Chlorocebus sabaeus NUFIP2 – Nuclear FMR1 interacting protein 2

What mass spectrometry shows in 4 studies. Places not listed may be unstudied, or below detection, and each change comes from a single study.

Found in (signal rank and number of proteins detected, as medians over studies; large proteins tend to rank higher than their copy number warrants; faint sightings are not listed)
COS-7 cells	#1600 of 7900 (1 study)
Vero E6 cells (Chlorocebus sabaeus with Severe acute respiratory syndrome coronavirus 2)	#1300 of 4400 (3 studies, 1300 to 1600)
Vero E6 cells	#1900 of 5100 (2 studies, 1400 to 2400)